**Bos taurus SIL1, Nucleotide exchange factor SIL1 [Q32KV6]**

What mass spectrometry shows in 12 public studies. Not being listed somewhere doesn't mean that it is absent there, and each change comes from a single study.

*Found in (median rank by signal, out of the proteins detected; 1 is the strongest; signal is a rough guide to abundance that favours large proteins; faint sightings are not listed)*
kefir (microbial community with Bos taurus) — #140 of 390 (1 study)
4-6 cell embryo — #350 of 1600 (1 study)
milk (Bos mutus with Bos taurus) — #180 of 410 (1 study)
embryo — #390 of 1700 (1 study)
milk — #200 of 410 (2 studies, 160 to 250)
8-12 cell embryo — #410 of 1600 (1 study)
oocytes — #300 of 840 (1 study)
cottage cheese (microbial community with Bos taurus) — #290 of 700 (1 study)
yogurt (microbial community with Bos taurus) — #290 of 580 (1 study)
testis — #1000 of 4400 (1 study)
cumulus cells — #860 of 2100 (1 study)
myoblasts — #1500 of 4800 (1 study)
Brie cheese (microbial community with Bos taurus) — #870 of 1400 (1 study)
submandibular gland — #1300 of 3100 (1 study)
granulosa cells — #2300 of 4100 (1 study)
anterior pituitary — #2200 of 3800 (1 study)

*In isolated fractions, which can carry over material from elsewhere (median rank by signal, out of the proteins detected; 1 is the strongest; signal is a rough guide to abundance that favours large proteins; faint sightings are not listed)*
infant formula, extracellular vesicles — #120 of 480 (1 study)

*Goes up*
conventional differentiation medium vs undifferentiated myoblasts in myoblast medium, in primary bovine myoblast lines derived from skeletal muscle and expanded in culture: 1.5x (n=2)